J9P9J6 Uncharacterized protein, Canis lupus

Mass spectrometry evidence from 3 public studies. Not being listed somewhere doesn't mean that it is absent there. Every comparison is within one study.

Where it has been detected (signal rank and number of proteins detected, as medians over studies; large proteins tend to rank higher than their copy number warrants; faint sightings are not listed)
- cerebrospinal fluid: rank 110 of 1000 (1 study)

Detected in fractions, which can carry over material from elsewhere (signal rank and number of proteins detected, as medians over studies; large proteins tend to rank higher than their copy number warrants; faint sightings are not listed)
- distal colon, mucus: rank 8 of 3600 (1 study)
- cecum, mucus: rank 12 of 2700 (1 study)
- proximal colon, mucus: rank 16 of 3200 (1 study)
- duodenum, mucus: rank 17 of 3300 (1 study)
- blood serum, depleted of abundant proteins: rank 6 of 370 (1 study)
- cerebrospinal fluid, SEC fraction 4: rank 31 of 1100 (1 study)
- cerebrospinal fluid, SEC fraction 5: rank 50 of 1200 (1 study)
- ileum, mucus: rank 140 of 3100 (1 study)
- jejunum, mucus: rank 180 of 3500 (1 study)
- cerebrospinal fluid, depleted of abundant proteins: rank 110 of 1100 (1 study)
- cerebrospinal fluid, extracellular vesicles: rank 230 of 1300 (1 study)

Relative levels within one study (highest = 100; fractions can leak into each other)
- fractions of cerebrospinal fluid: SEC fraction 4 100, SEC fraction 5 49, depleted of abundant proteins 27, whole 15, down to extracellular vesicles 6

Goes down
- after splenectomy vs before splenectomy [albumin-depleted serum of dogs with precursor-targeted immune-mediated anemia]: 2.2x (n=4)

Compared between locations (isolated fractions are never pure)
- SEC fraction 3 (EV-enriched) vs intact CSF [pooled cerebrospinal fluid from dogs]: 3x lower (n=3)
- SEC fraction 3 vs SEC fraction 4 [pooled cerebrospinal fluid from dogs]: 26x lower (n=3)
- SEC fraction 3 vs SEC fraction 5 [pooled cerebrospinal fluid from dogs]: 8.8x lower (n=3)